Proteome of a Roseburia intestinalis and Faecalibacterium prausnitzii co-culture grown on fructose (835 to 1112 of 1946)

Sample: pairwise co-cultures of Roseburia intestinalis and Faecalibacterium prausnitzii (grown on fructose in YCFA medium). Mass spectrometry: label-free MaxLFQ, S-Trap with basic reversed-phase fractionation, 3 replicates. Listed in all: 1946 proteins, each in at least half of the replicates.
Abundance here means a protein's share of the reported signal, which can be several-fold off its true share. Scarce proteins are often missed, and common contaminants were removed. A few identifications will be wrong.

| id | description | matched species | amount (ppm) | detected in |
| --- | --- | --- | --- | --- |
| WP_005930056.1 | undecaprenyldiphospho-muramoylpentapeptide beta-N-acetylglucosaminyltransferase | Faecalibacterium prausnitzii | 150 | 3/3 |
| WP_015560053.1 | type I glutamate--ammonia ligase | Roseburia intestinalis | 150 | 3/3 |
| WP_005933838.1 | homoserine dehydrogenase | Faecalibacterium prausnitzii | 150 | 3/3 |
| WP_006856647.1 | methyltransferase domain-containing protein | Roseburia intestinalis | 150 | 3/3 |
| WP_006856498.1 | S1 RNA-binding domain-containing protein | Roseburia intestinalis | 150 | 3/3 |
| WP_035393512.1 | C40 family peptidase | Faecalibacterium prausnitzii | 150 | 3/3 |
| WP_006858029.1 | threonine synthase | Roseburia intestinalis | 150 | 3/3 |
| WP_015521280.1 | phosphate acyltransferase PlsX | Roseburia intestinalis | 140 | 3/3 |
| WP_006856684.1 | hypothetical protein | Roseburia intestinalis | 140 | 3/3 |
| WP_035394417.1 | cysteine hydrolase | Faecalibacterium prausnitzii | 140 | 3/3 |
| WP_005930062.1 | UDP-N-acetylmuramoyl-tripeptide--D-alanyl-D-alanine ligase | Faecalibacterium prausnitzii | 140 | 3/3 |
| WP_005934470.1 | MBL fold metallo-hydrolase | Faecalibacterium prausnitzii | 140 | 3/3 |
| WP_035393228.1 | UDP-glucose 4-epimerase GalE | Faecalibacterium prausnitzii | 140 | 3/3 |
| WP_005934318.1 | HPr(Ser) kinase/phosphatase | Faecalibacterium prausnitzii | 140 | 3/3 |
| WP_006855269.1 | ATP synthase F1 subunit epsilon | Roseburia intestinalis | 140 | 3/3 |
| WP_006856931.1 | M3 family oligoendopeptidase | Roseburia intestinalis | 140 | 3/3 |
| WP_134523446.1 | choloylglycine hydrolase family protein | Roseburia intestinalis | 140 | 3/3 |
| WP_035395010.1 | DegV family protein | Faecalibacterium prausnitzii | 140 | 3/3 |
| WP_006856339.1 | SseB family protein | Roseburia intestinalis | 140 | 3/3 |
| WP_006857955.1 | ATP-binding cassette domain-containing protein | Roseburia intestinalis | 140 | 3/3 |
| WP_006856320.1 | ATP-dependent metallopeptidase FtsH/Yme1/Tma family protein | Roseburia intestinalis | 140 | 3/3 |
| WP_050762771.1 | hypothetical protein | Faecalibacterium prausnitzii | 140 | 3/3 |
| WP_006856315.1 | glyceraldehyde 3-phosphate reductase | Roseburia intestinalis | 140 | 3/3 |
| WP_099357312.1 | molybdopterin molybdotransferase MoeA | Faecalibacterium prausnitzii | 140 | 3/3 |
| WP_097770595.1 | amidophosphoribosyltransferase | Faecalibacterium prausnitzii | 140 | 3/3 |
| WP_015561195.1 | HIT family protein | Roseburia intestinalis | 140 | 3/3 |
| WP_006855254.1 | galactose mutarotase | Roseburia intestinalis | 140 | 3/3 |
| WP_005932603.1 | ribonuclease R | Faecalibacterium prausnitzii | 140 | 3/3 |
| WP_006858827.1 | thioesterase family protein | Roseburia intestinalis | 140 | 3/3 |
| WP_005933975.1 | Hsp20/alpha crystallin family protein | Faecalibacterium prausnitzii | 140 | 3/3 |
| WP_005932315.1 | magnesium transporter | Faecalibacterium prausnitzii | 140 | 3/3 |
| WP_005933947.1 |  | Faecalibacterium prausnitzii | 140 | 3/3 |
| WP_006855503.1 | ATP-dependent Clp protease ATP-binding subunit ClpX | Roseburia intestinalis | 140 | 3/3 |
| WP_006856376.1 | methyl-accepting chemotaxis protein | Roseburia intestinalis | 140 | 3/3 |
| WP_005934883.1 | 30S ribosomal protein S12 methylthiotransferase RimO | Faecalibacterium prausnitzii | 140 | 3/3 |
| WP_006856926.1 | hypothetical protein | Roseburia intestinalis | 140 | 3/3 |
| WP_015559802.1 | pyrroline-5-carboxylate reductase | Roseburia intestinalis | 140 | 3/3 |
| WP_006858059.1 | 30S ribosome-binding factor RbfA | Roseburia intestinalis | 140 | 3/3 |
| WP_005928911.1 | alpha/beta hydrolase | Faecalibacterium prausnitzii | 140 | 3/3 |
| WP_005934865.1 | SAM-dependent methyltransferase | Faecalibacterium prausnitzii | 140 | 3/3 |
| WP_005931300.1 | zinc dependent phospholipase C family protein | Faecalibacterium prausnitzii | 130 | 3/3 |
| WP_006858831.1 | ABC transporter ATP-binding protein | Roseburia intestinalis | 130 | 3/3 |
| WP_006855182.1 | homoserine dehydrogenase | Roseburia intestinalis | 130 | 3/3 |
| WP_005934353.1 | ribosome biogenesis GTPase YlqF | Faecalibacterium prausnitzii | 130 | 3/3 |
| WP_006858586.1 | nicotinate phosphoribosyltransferase | Roseburia intestinalis | 130 | 3/3 |
| WP_006857489.1 | flagellar hook-basal body complex protein | Roseburia intestinalis | 130 | 3/3 |
| WP_035393327.1 | 3-phosphoserine/phosphohydroxythreonine transaminase | Faecalibacterium prausnitzii | 130 | 3/3 |
| WP_005928782.1 | alpha/beta hydrolase | Faecalibacterium prausnitzii | 130 | 2/3 |
| WP_005931366.1 | ABC transporter substrate-binding protein | Faecalibacterium prausnitzii | 130 | 3/3 |
| WP_035394028.1 | thioether cross-link-forming SCIFF peptide maturase | Faecalibacterium prausnitzii | 130 | 3/3 |
| WP_118487988.1 | glycogen synthase GlgA | Roseburia intestinalis | 130 | 3/3 |
| WP_005928470.1 | FAD-dependent oxidoreductase | Faecalibacterium prausnitzii | 130 | 3/3 |
| WP_005936432.1 | AAA family ATPase | Faecalibacterium prausnitzii | 130 | 3/3 |
| WP_005936465.1 | fumarate hydratase | Faecalibacterium prausnitzii | 130 | 3/3 |
| WP_006857920.1 | ribonuclease J | Roseburia intestinalis | 130 | 3/3 |
| WP_006857790.1 | YidC/Oxa1 family membrane protein insertase | Roseburia intestinalis | 130 | 3/3 |
| WP_005932729.1 | pyrroline-5-carboxylate reductase | Faecalibacterium prausnitzii | 130 | 3/3 |
| WP_005930048.1 | UDP-N-acetylmuramoyl-L-alanyl-D-glutamate--2,6-diaminopimelate ligase | Faecalibacterium prausnitzii | 130 | 3/3 |
| WP_022113200.1 | ParA family protein | Roseburia intestinalis | 130 | 3/3 |
| WP_005935323.1 | hypothetical protein | Faecalibacterium prausnitzii | 130 | 3/3 |
| WP_005932740.1 | pantetheine-phosphate adenylyltransferase | Faecalibacterium prausnitzii | 130 | 3/3 |
| WP_044998768.1 | glycoside hydrolase family 13 protein | Roseburia intestinalis | 130 | 3/3 |
| WP_035394822.1 | InlB B-repeat-containing protein | Faecalibacterium prausnitzii | 130 | 3/3 |
| WP_006855936.1 | ATP-binding cassette domain-containing protein | Roseburia intestinalis | 130 | 3/3 |
| WP_015559611.1 | radical SAM protein | Roseburia intestinalis | 130 | 3/3 |
| WP_005928891.1 | Metal-dependent protein hydrolase | Faecalibacterium prausnitzii | 130 | 3/3 |
| WP_035394827.1 | rubrerythrin family protein | Faecalibacterium prausnitzii | 130 | 3/3 |
| WP_015520616.1 | 3-deoxy-7-phosphoheptulonate synthase | Roseburia intestinalis | 130 | 3/3 |
| WP_006858309.1 | 2Fe-2S iron-sulfur cluster binding domain-containing protein | Roseburia intestinalis | 130 | 3/3 |
| WP_134523456.1 | choloylglycine hydrolase family protein | Roseburia intestinalis | 130 | 3/3 |
| WP_006855346.1 | D-2-hydroxyacid dehydrogenase | Roseburia intestinalis | 130 | 3/3 |
| WP_006858542.1 | signal recognition particle-docking protein FtsY | Roseburia intestinalis | 130 | 3/3 |
| WP_005928866.1 | bifunctional glutamate N-acetyltransferase/amino-acid acetyltransferase ArgJ | Faecalibacterium prausnitzii | 130 | 3/3 |
| WP_005935340.1 | amino acid ABC transporter permease | Faecalibacterium prausnitzii | 130 | 3/3 |
| WP_005932291.1 | diaminopimelate epimerase | Faecalibacterium prausnitzii | 130 | 3/3 |
| WP_006857446.1 | glucosamine-6-phosphate deaminase | Roseburia intestinalis | 130 | 3/3 |
| WP_006856193.1 | purine-nucleoside phosphorylase | Roseburia intestinalis | 130 | 3/3 |
| WP_099357185.1 | noncanonical pyrimidine nucleotidase, YjjG family | Faecalibacterium prausnitzii | 130 | 3/3 |
| WP_015522301.1 | ribose 5-phosphate isomerase B | Roseburia intestinalis | 130 | 3/3 |
| WP_099357203.1 | penicillin-binding protein | Faecalibacterium prausnitzii | 130 | 3/3 |
| WP_005932247.1 | ABC transporter permease | Faecalibacterium prausnitzii | 130 | 3/3 |
| WP_005934863.1 | energy-coupling factor transporter ATPase | Faecalibacterium prausnitzii | 130 | 3/3 |
| WP_005934239.1 | sugar phosphate isomerase/epimerase | Faecalibacterium prausnitzii | 120 | 3/3 |
| WP_005928840.1 | sugar transporter | Faecalibacterium prausnitzii | 120 | 3/3 |
| WP_005936545.1 | hypothetical protein | Faecalibacterium prausnitzii | 120 | 3/3 |
| WP_035393994.1 | adenylosuccinate lyase | Faecalibacterium prausnitzii | 120 | 3/3 |
| WP_005931833.1 | Cof-type HAD-IIB family hydrolase | Faecalibacterium prausnitzii | 120 | 3/3 |
| WP_005935242.1 | O-acetylhomoserine aminocarboxypropyltransferase/cysteine synthase | Faecalibacterium prausnitzii | 120 | 3/3 |
| WP_005932394.1 | hypothetical protein | Faecalibacterium prausnitzii | 120 | 3/3 |
| WP_006856217.1 | cytidylate kinase-like family protein | Roseburia intestinalis | 120 | 3/3 |
| WP_005932859.1 | HAD hydrolase-like protein | Faecalibacterium prausnitzii | 120 | 3/3 |
| WP_006857699.1 | NUDIX hydrolase | Roseburia intestinalis | 120 | 3/3 |
| WP_006859062.1 | glutamate synthase subunit beta | Roseburia intestinalis | 120 | 3/3 |
| WP_005934648.1 | fumarylacetoacetate hydrolase family protein | Faecalibacterium prausnitzii | 120 | 3/3 |
| WP_005934168.1 | 1-deoxy-D-xylulose-5-phosphate synthase | Faecalibacterium prausnitzii | 120 | 3/3 |
| WP_005936154.1 | FAD-dependent thymidylate synthase | Faecalibacterium prausnitzii | 120 | 3/3 |
| WP_005930233.1 | membrane dipeptidase | Faecalibacterium prausnitzii | 120 | 3/3 |
| WP_134523003.1 | GerMN domain-containing protein | Roseburia intestinalis | 120 | 2/3 |
| WP_005935290.1 | large conductance mechanosensitive channel protein MscL | Faecalibacterium prausnitzii | 120 | 2/3 |
| WP_005929193.1 | TrkA family potassium uptake protein | Faecalibacterium prausnitzii | 120 | 3/3 |
| WP_134523412.1 | bifunctional (p)ppGpp synthetase/guanosine-3',5'-bis(diphosphate) 3'-pyrophosphohydrolase | Roseburia intestinalis | 120 | 3/3 |
| WP_055194038.1 | UDP-galactopyranose mutase | Roseburia intestinalis | 120 | 3/3 |
| WP_099045440.1 | BREX system P-loop protein BrxC | Faecalibacterium prausnitzii | 120 | 3/3 |
| WP_005932883.1 | signal recognition particle-docking protein FtsY | Faecalibacterium prausnitzii | 120 | 3/3 |
| WP_015521386.1 | chromosomal replication initiator protein DnaA | Roseburia intestinalis | 120 | 3/3 |
| WP_005928905.1 | hypothetical protein | Faecalibacterium prausnitzii | 120 | 3/3 |
| WP_005932642.1 | esterase family protein | Faecalibacterium prausnitzii | 120 | 3/3 |
| WP_134523325.1 | DegV family protein | Roseburia intestinalis | 120 | 3/3 |
| WP_005929342.1 | sigma-70 family RNA polymerase sigma factor | Faecalibacterium prausnitzii | 120 | 3/3 |
| WP_005935190.1 | ABC transporter ATP-binding protein | Faecalibacterium prausnitzii | 120 | 3/3 |
| WP_005930273.1 | ATP synthase F1 subunit delta | Faecalibacterium prausnitzii | 120 | 3/3 |
| WP_005928869.1 | N-acetyl-gamma-glutamyl-phosphate reductase | Faecalibacterium prausnitzii | 120 | 3/3 |
| WP_044998497.1 | bifunctional 5,10-methylenetetrahydrofolate dehydrogenase/5,10-methenyltetrahydrofolate cyclohydrolase | Roseburia intestinalis | 120 | 3/3 |
| WP_099357193.1 | molybdopterin dehydrogenase | Faecalibacterium prausnitzii | 120 | 3/3 |
| WP_005935419.1 | hypothetical protein | Faecalibacterium prausnitzii | 120 | 3/3 |
| WP_005928834.1 | sugar transporter | Faecalibacterium prausnitzii | 120 | 3/3 |
| WP_022112887.1 | 16S rRNA (cytosine(1402)-N(4))-methyltransferase RsmH | Roseburia intestinalis | 120 | 3/3 |
| WP_022113087.1 | N-acetyl sugar amidotransferase | Roseburia intestinalis | 120 | 2/3 |
| WP_006855207.1 | PBP1A family penicillin-binding protein | Roseburia intestinalis | 120 | 3/3 |
| WP_006855193.1 | cell division ATP-binding protein FtsE | Roseburia intestinalis | 120 | 3/3 |
| WP_005932164.1 | Ig domain-containing protein | Faecalibacterium prausnitzii | 120 | 3/3 |
| WP_005933096.1 | 4Fe-4S dicluster domain-containing protein | Faecalibacterium prausnitzii | 120 | 3/3 |
| WP_006856018.1 | extracellular solute-binding protein | Roseburia intestinalis | 120 | 3/3 |
| WP_006855925.1 | 4Fe-4S dicluster domain-containing protein | Roseburia intestinalis | 120 | 3/3 |
| WP_005934518.1 | uridine kinase | Faecalibacterium prausnitzii | 120 | 3/3 |
| WP_055195947.1 | adenine deaminase | Roseburia intestinalis | 120 | 3/3 |
| WP_022112245.1 | glutamate synthase large subunit | Roseburia intestinalis | 120 | 3/3 |
| WP_006858395.1 | DUF975 family protein | Roseburia intestinalis | 120 | 3/3 |
| WP_005933531.1 | hypothetical protein | Faecalibacterium prausnitzii | 120 | 3/3 |
| WP_006858264.1 | galactokinase | Roseburia intestinalis | 120 | 3/3 |
| WP_015560537.1 | molybdopterin-dependent oxidoreductase | Roseburia intestinalis | 120 | 3/3 |
| WP_006857007.1 | heat-inducible transcription repressor HrcA | Roseburia intestinalis | 120 | 3/3 |
| WP_005928440.1 | 3-dehydroquinate synthase | Faecalibacterium prausnitzii | 110 | 3/3 |
| WP_035394323.1 | 4-alpha-glucanotransferase | Faecalibacterium prausnitzii | 110 | 3/3 |
| WP_006858202.1 | DUF342 domain-containing protein | Roseburia intestinalis | 110 | 3/3 |
| WP_035393907.1 | ATP-binding cassette domain-containing protein | Faecalibacterium prausnitzii | 110 | 3/3 |
| WP_006855296.1 | ketoacyl-ACP synthase III | Roseburia intestinalis | 110 | 3/3 |
| WP_005935603.1 | aminotransferase class I/II-fold pyridoxal phosphate-dependent enzyme | Faecalibacterium prausnitzii | 110 | 3/3 |
| WP_044999248.1 | BMP family ABC transporter substrate-binding protein | Roseburia intestinalis | 110 | 3/3 |
| WP_005928713.1 | patatin-like phospholipase family protein | Faecalibacterium prausnitzii | 110 | 3/3 |
| WP_022112227.1 | ABC transporter ATP-binding protein | Roseburia intestinalis | 110 | 3/3 |
| WP_005929222.1 | AAA family ATPase | Faecalibacterium prausnitzii | 110 | 3/3 |
| WP_005934774.1 | hypothetical protein | Faecalibacterium prausnitzii | 110 | 3/3 |
| WP_005931188.1 | preprotein translocase subunit SecE | Faecalibacterium prausnitzii | 110 | 3/3 |
| WP_006858403.1 | aspartate aminotransferase family protein | Roseburia intestinalis | 110 | 3/3 |
| WP_005934361.1 | polyphosphate kinase 1 | Faecalibacterium prausnitzii | 110 | 3/3 |
| WP_006857848.1 | type I methionyl aminopeptidase | Roseburia intestinalis | 110 | 3/3 |
| WP_005932703.1 | Stk1 family PASTA domain-containing Ser/Thr kinase | Faecalibacterium prausnitzii | 110 | 3/3 |
| WP_006855869.1 | hypothetical protein | Roseburia intestinalis | 110 | 3/3 |
| WP_006856260.1 | cytidylate kinase-like family protein | Roseburia intestinalis | 110 | 3/3 |
| WP_035393866.1 | ABC transporter ATP-binding protein | Faecalibacterium prausnitzii | 110 | 3/3 |
| WP_005931901.1 | cyclic pyranopterin monophosphate synthase MoaC | Faecalibacterium prausnitzii | 110 | 3/3 |
| WP_006857960.1 | ferrous iron transport protein B | Roseburia intestinalis | 110 | 3/3 |
| WP_099357356.1 | hypothetical protein | Faecalibacterium prausnitzii | 110 | 3/3 |
| WP_044999448.1 | phosphomethylpyrimidine synthase ThiC | Roseburia intestinalis | 110 | 3/3 |
| WP_006859076.1 | ribosome biogenesis GTPase Der | Roseburia intestinalis | 110 | 2/3 |
| WP_097772201.1 | threonylcarbamoyl-AMP synthase | Faecalibacterium prausnitzii | 110 | 3/3 |
| WP_044998454.1 | phosphoenolpyruvate--protein phosphotransferase | Roseburia intestinalis | 110 | 3/3 |
| WP_006858028.1 | hypothetical protein | Roseburia intestinalis | 110 | 3/3 |
| WP_006857419.1 | ABC transporter substrate-binding protein | Roseburia intestinalis | 110 | 3/3 |
| WP_005929618.1 | helix-turn-helix transcriptional regulator | Faecalibacterium prausnitzii | 110 | 3/3 |
| WP_005931873.1 | hypothetical protein | Faecalibacterium prausnitzii | 110 | 3/3 |
| WP_035393233.1 | stage 0 sporulation family protein | Faecalibacterium prausnitzii | 110 | 3/3 |
| WP_006856347.1 | hypothetical protein | Roseburia intestinalis | 110 | 3/3 |
| WP_005934487.1 | class I SAM-dependent rRNA methyltransferase | Faecalibacterium prausnitzii | 110 | 3/3 |
| WP_006856627.1 | LacI family transcriptional regulator | Roseburia intestinalis | 110 | 3/3 |
| WP_005936151.1 | deoxynucleoside kinase | Faecalibacterium prausnitzii | 110 | 3/3 |
| WP_099357316.1 | UDP-galactopyranose mutase | Faecalibacterium prausnitzii | 110 | 3/3 |
| WP_006858552.1 | PFL family protein | Roseburia intestinalis | 110 | 3/3 |
| WP_005931163.1 | tRNA (adenosine(37)-N6)-threonylcarbamoyltransferase complex transferase subunit TsaD | Faecalibacterium prausnitzii | 110 | 3/3 |
| WP_006857083.1 | methyl-accepting chemotaxis protein | Roseburia intestinalis | 110 | 3/3 |
| WP_005934257.1 |  | Faecalibacterium prausnitzii | 110 | 3/3 |
| WP_005934762.1 | type I restriction-modification system subunit M | Faecalibacterium prausnitzii | 110 | 3/3 |
| WP_134523135.1 | efflux RND transporter periplasmic adaptor subunit | Roseburia intestinalis | 110 | 3/3 |
| WP_015560217.1 | Lrp/AsnC family transcriptional regulator | Roseburia intestinalis | 110 | 3/3 |
| WP_006855758.1 | imidazole glycerol phosphate synthase subunit HisF | Roseburia intestinalis | 110 | 3/3 |
| WP_005935536.1 | phosphate acyltransferase PlsX | Faecalibacterium prausnitzii | 110 | 3/3 |
| WP_005934960.1 | hypothetical protein | Faecalibacterium prausnitzii | 110 | 3/3 |
| WP_005932946.1 | hypothetical protein | Faecalibacterium prausnitzii | 110 | 3/3 |
| WP_005934516.1 | C39 family peptidase | Faecalibacterium prausnitzii | 110 | 3/3 |
| WP_015521812.1 | 1-phosphofructokinase | Roseburia intestinalis | 110 | 3/3 |
| WP_006857025.1 | HAMP domain-containing protein | Roseburia intestinalis | 110 | 3/3 |
| WP_082210765.1 | N4-gp56 family major capsid protein | Faecalibacterium prausnitzii | 110 | 3/3 |
| WP_005934580.1 | O-acetylhomoserine aminocarboxypropyltransferase/cysteine synthase | Faecalibacterium prausnitzii | 110 | 3/3 |
| WP_006857409.1 | aldo/keto reductase | Roseburia intestinalis | 110 | 3/3 |
| WP_005931038.1 | transcriptional regulator | Faecalibacterium prausnitzii | 110 | 3/3 |
| WP_015521587.1 | galactose mutarotase | Roseburia intestinalis | 110 | 3/3 |
| WP_006856690.1 | glucose-1-phosphate thymidylyltransferase RfbA | Roseburia intestinalis | 110 | 3/3 |
| WP_006858915.1 | DUF5050 domain-containing protein | Roseburia intestinalis | 110 | 3/3 |
| WP_035393223.1 | L-serine ammonia-lyase, iron-sulfur-dependent, subunit alpha | Faecalibacterium prausnitzii | 100 | 3/3 |
| WP_005934091.1 | alpha-glucosidase | Faecalibacterium prausnitzii | 100 | 3/3 |
| WP_035394446.1 | PhoH family protein | Faecalibacterium prausnitzii | 100 | 3/3 |
| WP_035394619.1 | lysozyme M1 (1,4-beta-N-acetylmuramidase) | Faecalibacterium prausnitzii | 100 | 3/3 |
| WP_050762812.1 | dihydropteroate synthase | Faecalibacterium prausnitzii | 100 | 3/3 |
| WP_006855852.1 | glycosyltransferase family 2 protein | Roseburia intestinalis | 100 | 3/3 |
| WP_005929331.1 | flavin reductase family protein | Faecalibacterium prausnitzii | 100 | 3/3 |
| WP_005929018.1 | galactose mutarotase | Faecalibacterium prausnitzii | 100 | 3/3 |
| WP_006858636.1 | extracellular solute-binding protein | Roseburia intestinalis | 100 | 3/3 |
| WP_082241381.1 | bifunctional glutamate N-acetyltransferase/amino-acid acetyltransferase ArgJ | Roseburia intestinalis | 100 | 3/3 |
| WP_006855362.1 | SCP2 sterol-binding domain-containing protein | Roseburia intestinalis | 100 | 3/3 |
| WP_035393437.1 | cadmium ABC transporter ATPase | Faecalibacterium prausnitzii | 100 | 3/3 |
| WP_006857934.1 | S-ribosylhomocysteine lyase | Roseburia intestinalis | 100 | 3/3 |
| WP_035394831.1 | Ig domain-containing protein | Faecalibacterium prausnitzii | 100 | 2/3 |
| WP_005933862.1 | Na/Pi cotransporter family protein | Faecalibacterium prausnitzii | 100 | 3/3 |
| WP_005935416.1 | hypothetical protein | Faecalibacterium prausnitzii | 100 | 3/3 |
| WP_005929344.1 | DUF4349 domain-containing protein | Faecalibacterium prausnitzii | 100 | 3/3 |
| WP_035393196.1 | 16S rRNA (uracil(1498)-N(3))-methyltransferase | Faecalibacterium prausnitzii | 100 | 3/3 |
| WP_134523236.1 | peptide chain release factor 3 | Roseburia intestinalis | 100 | 3/3 |
| WP_035394001.1 | dUTP diphosphatase | Faecalibacterium prausnitzii | 100 | 3/3 |
| WP_035394648.1 | type 1 glutamine amidotransferase-like domain-containing protein | Faecalibacterium prausnitzii | 100 | 3/3 |
| WP_006856014.1 | gluconate 5-dehydrogenase | Roseburia intestinalis | 100 | 3/3 |
| WP_005932176.1 | DUF3783 domain-containing protein | Faecalibacterium prausnitzii | 100 | 2/3 |
| WP_015521135.1 | ABC transporter ATP-binding protein | Roseburia intestinalis | 100 | 3/3 |
| WP_005935655.1 | patatin family protein | Faecalibacterium prausnitzii | 100 | 3/3 |
| WP_005931794.1 | transporter substrate-binding domain-containing protein | Faecalibacterium prausnitzii | 100 | 3/3 |
| WP_006857197.1 | Fe-S cluster assembly scaffold protein NifU | Roseburia intestinalis | 100 | 3/3 |
| WP_015520349.1 | molecular chaperone HtpG | Roseburia intestinalis | 100 | 3/3 |
| WP_005933420.1 | hypothetical protein | Faecalibacterium prausnitzii | 100 | 3/3 |
| WP_006856200.1 | carbohydrate ABC transporter permease | Roseburia intestinalis | 100 | 3/3 |
| WP_006855625.1 | glutamine--fructose-6-phosphate transaminase (isomerizing) | Roseburia intestinalis | 100 | 3/3 |
| WP_006855518.1 | Hsp33 family molecular chaperone HslO | Roseburia intestinalis | 100 | 3/3 |
| WP_035394994.1 | hypothetical protein | Faecalibacterium prausnitzii | 100 | 3/3 |
| WP_099357235.1 | pyridoxamine kinase | Faecalibacterium prausnitzii | 99 | 3/3 |
| WP_005930152.1 | aminotransferase class V-fold PLP-dependent enzyme | Faecalibacterium prausnitzii | 99 | 3/3 |
| WP_015522174.1 | energy-coupling factor transporter ATPase | Roseburia intestinalis | 99 | 3/3 |
| WP_006856503.1 | glycogen/starch/alpha-glucan phosphorylase | Roseburia intestinalis | 99 | 3/3 |
| WP_015559783.1 | cupin domain-containing protein | Roseburia intestinalis | 98 | 3/3 |
| WP_006856695.1 | hypothetical protein | Roseburia intestinalis | 98 | 3/3 |
| WP_006856508.1 | carboxypeptidase M32 | Roseburia intestinalis | 98 | 3/3 |
| WP_005931771.1 | ABC transporter ATP-binding protein | Faecalibacterium prausnitzii | 98 | 3/3 |
| WP_006855338.1 | type III pantothenate kinase | Roseburia intestinalis | 98 | 3/3 |
| WP_005929346.1 | dihydroxy-acid dehydratase | Faecalibacterium prausnitzii | 98 | 3/3 |
| WP_005934261.1 | endonuclease MutS2 | Faecalibacterium prausnitzii | 98 | 3/3 |
| WP_005929339.1 | ornithine carbamoyltransferase | Faecalibacterium prausnitzii | 98 | 3/3 |
| WP_005935071.1 | Bro-N domain-containing protein | Faecalibacterium prausnitzii | 98 | 3/3 |
| WP_006859401.1 | AIM24 family protein | Roseburia intestinalis | 98 | 3/3 |
| WP_055193790.1 | ATP-dependent metallopeptidase FtsH/Yme1/Tma family protein | Roseburia intestinalis | 98 | 3/3 |
| WP_035394851.1 | antibiotic biosynthesis monooxygenase | Faecalibacterium prausnitzii | 97 | 3/3 |
| WP_015560247.1 | GNAT family N-acetyltransferase | Roseburia intestinalis | 97 | 3/3 |
| WP_005929262.1 | DEAD/DEAH box helicase | Faecalibacterium prausnitzii | 97 | 3/3 |
| WP_006856648.1 | ABC transporter ATP-binding protein | Roseburia intestinalis | 97 | 3/3 |
| WP_099357202.1 | hydratase | Faecalibacterium prausnitzii | 97 | 3/3 |
| WP_005928872.1 | argininosuccinate lyase | Faecalibacterium prausnitzii | 97 | 3/3 |
| WP_005936353.1 | hypothetical protein | Faecalibacterium prausnitzii | 97 | 3/3 |
| WP_005932914.1 | competence/damage-inducible protein A | Faecalibacterium prausnitzii | 97 | 3/3 |
| WP_006856639.1 | zinc-binding dehydrogenase | Roseburia intestinalis | 97 | 3/3 |
| WP_005934698.1 | RnfABCDGE type electron transport complex subunit D | Faecalibacterium prausnitzii | 97 | 2/3 |
| WP_134523062.1 | isoleucine--tRNA ligase | Roseburia intestinalis | 97 | 3/3 |
| WP_005929026.1 | efflux RND transporter permease subunit | Faecalibacterium prausnitzii | 96 | 3/3 |
| WP_005932030.1 | carboxylesterase family protein | Faecalibacterium prausnitzii | 96 | 3/3 |
| WP_005929099.1 | NUDIX hydrolase | Faecalibacterium prausnitzii | 96 | 3/3 |
| WP_005934430.1 | YhcH/YjgK/YiaL family protein | Faecalibacterium prausnitzii | 96 | 3/3 |
| WP_006855360.1 | undecaprenyldiphospho-muramoylpentapeptide beta-N-acetylglucosaminyltransferase | Roseburia intestinalis | 96 | 3/3 |
| WP_035393693.1 | peptidase M16 | Faecalibacterium prausnitzii | 95 | 3/3 |
| WP_006855512.1 | L,D-transpeptidase family protein | Roseburia intestinalis | 95 | 3/3 |
| WP_005936530.1 |  | Faecalibacterium prausnitzii | 95 | 3/3 |
| WP_006857470.1 | chemotaxis protein CheD | Roseburia intestinalis | 95 | 3/3 |
| WP_006859256.1 | Stk1 family PASTA domain-containing Ser/Thr kinase | Roseburia intestinalis | 95 | 3/3 |
| WP_006857774.1 | ATP synthase F1 subunit delta | Roseburia intestinalis | 95 | 3/3 |
| WP_006856087.1 |  | Roseburia intestinalis | 94 | 3/3 |
| WP_005935331.1 | hypothetical protein | Faecalibacterium prausnitzii | 94 | 3/3 |
| WP_006857747.1 | ParB/RepB/Spo0J family partition protein | Roseburia intestinalis | 94 | 3/3 |
| WP_006858042.1 | (d)CMP kinase | Roseburia intestinalis | 94 | 3/3 |
| WP_006856567.1 | hypothetical protein | Roseburia intestinalis | 94 | 3/3 |
| WP_006856355.1 | aminotransferase class I/II-fold pyridoxal phosphate-dependent enzyme | Roseburia intestinalis | 93 | 3/3 |
| WP_022113196.1 | DNA polymerase III subunit beta | Roseburia intestinalis | 93 | 3/3 |
| WP_006858183.1 | beta-glucosidase | Roseburia intestinalis | 93 | 3/3 |
| WP_134523039.1 | excinuclease ABC subunit UvrA | Roseburia intestinalis | 93 | 3/3 |
| WP_005934710.1 | alanyl-tRNA editing protein | Faecalibacterium prausnitzii | 93 | 3/3 |
| WP_006856833.1 | TRAP transporter substrate-binding protein | Roseburia intestinalis | 93 | 2/3 |
| WP_006857504.1 | type I DNA topoisomerase | Roseburia intestinalis | 93 | 3/3 |
| WP_005934838.1 | LacI family transcriptional regulator | Faecalibacterium prausnitzii | 93 | 3/3 |
| WP_005934426.1 | carbohydrate ABC transporter permease | Faecalibacterium prausnitzii | 92 | 2/3 |
| WP_022111945.1 | 6-phosphofructokinase | Roseburia intestinalis | 92 | 3/3 |
| WP_006855921.1 | DUF1653 domain-containing protein | Roseburia intestinalis | 92 | 3/3 |
| WP_005930594.1 | DUF4981 domain-containing protein | Faecalibacterium prausnitzii | 92 | 3/3 |
| WP_005930075.1 | hypothetical protein | Faecalibacterium prausnitzii | 92 | 3/3 |
| WP_005929450.1 | ABC transporter ATP-binding protein | Faecalibacterium prausnitzii | 92 | 3/3 |